PP_0166 (HlyD family secretion protein) in Pseudomonas putida [Q88RG4]

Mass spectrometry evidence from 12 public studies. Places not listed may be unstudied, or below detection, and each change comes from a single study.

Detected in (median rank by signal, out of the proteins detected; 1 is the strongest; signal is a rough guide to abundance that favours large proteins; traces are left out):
  cultured cells — rank 920 of 2000 (11 studies, middle half 850 to 1100)

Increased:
  CRISPRi PP_0751+PP_4191 vs control strain [Pseudomonas putida KT2440 CRISPRi strains engineered for isoprenol production]: 1.6-fold (n=3)
  CRISPRi PP_0751+PP_4192 vs control strain [Pseudomonas putida KT2440 CRISPRi strains engineered for isoprenol production]: 1.7-fold (n=3)

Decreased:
  fleQ deletion vs parent strain [engineered Pseudomonas putida KT2440 strain 2162 cells]: 15-fold (n=4)
  gacA deletion vs parent strain [engineered Pseudomonas putida KT2440 strain 2162 cells]: 7.2-fold (n=4)